# Polar metabolites in saliva of children seen in a pediatric emergency department (HILIC, positive mode)

Saliva was collected by oral swab from children aged 0 to 17 attending a pediatric emergency department. The children were enrolled in a randomized trial of an intervention to reduce secondhand tobacco smoke exposure and were sampled at baseline and at a six-week follow-up. Exposure was gauged by salivary cotinine, the main nicotine metabolite. Here all samples are pooled to show which small polar molecules dominate saliva.

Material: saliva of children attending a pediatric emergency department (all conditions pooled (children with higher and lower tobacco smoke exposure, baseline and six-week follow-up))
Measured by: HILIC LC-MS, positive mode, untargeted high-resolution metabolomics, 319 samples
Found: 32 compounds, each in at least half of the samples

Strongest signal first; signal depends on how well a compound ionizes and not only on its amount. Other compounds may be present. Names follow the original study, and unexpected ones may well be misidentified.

Betaine: seen in 293 of 319; Histidine: seen in 297 of 319; Arginine: seen in 306 of 319; Glutamic acid: seen in 270 of 319; Ornithine: seen in 296 of 319; Glutamine: seen in 314 of 319; Lysine: seen in 300 of 319; Citrulline: seen in 316 of 319; CAR 2:0: seen in 318 of 319; Histamine: seen in 303 of 319; Carnitine: seen in 302 of 319; Carnosine: seen in 247 of 319; Aminoadipic acid: seen in 318 of 319; Stachyose: seen in 219 of 319; N-Acetyllysine: seen in 286 of 319; N-Acetylleucine: seen in 302 of 319; Anserine: seen in 182 of 319.
Glutathione: seen in 249 of 319; Salsolinol: seen in 215 of 319; Kynurenine: seen in 186 of 319; Aniline: seen in 309 of 319; 3-Methylhistamine: seen in 237 of 319; Cystine: seen in 176 of 319; Diaminopimelic acid: seen in 282 of 319; 4-Guanidinobutanoic acid: seen in 293 of 319; Hippuric acid: seen in 251 of 319; Pyridoxal: seen in 190 of 319; Selenomethionine: seen in 259 of 319; 3-Methoxytyramine: seen in 203 of 319; Cinnamaldehyde: seen in 251 of 319; Acetylglycine: seen in 255 of 319; 12-Hydroxydodecanoic acid: seen in 226 of 319.

Betaine and basic amino acids lead, together with ornithine and citrulline, products of arginine breakdown that oral bacteria carry out. Saliva mixes host secretions with microbial and dietary material, so the list includes bacterial compounds such as diaminopimelic acid and food-derived ones such as stachyose and cinnamaldehyde.